TG 18:0_18:2_18:2

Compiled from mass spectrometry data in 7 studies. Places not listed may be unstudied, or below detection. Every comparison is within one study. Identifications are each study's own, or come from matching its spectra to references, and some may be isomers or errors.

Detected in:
- blood plasma (Homo sapiens) — 2 studies
- whole organism (Caenorhabditis elegans) — 1 study
- bone (Homo sapiens) — 1 study
- heart (Mus musculus) — 1 study
- blood plasma (Mus musculus) — 1 study
- pancreatic tumor cancer cells (Mus musculus) — 1 study

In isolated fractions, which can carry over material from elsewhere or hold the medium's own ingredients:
- blood plasma, lipoprotein fractions (Mus musculus) — 1 study

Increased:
- diabetic kidney disease vs healthy control [blood plasma of adult human donors]: 1.6× (n=15)

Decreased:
- severe transverse aortic constriction vs sham surgery [hearts (ventricles) of adult male FVB/N mice]: 1.5× (n=5)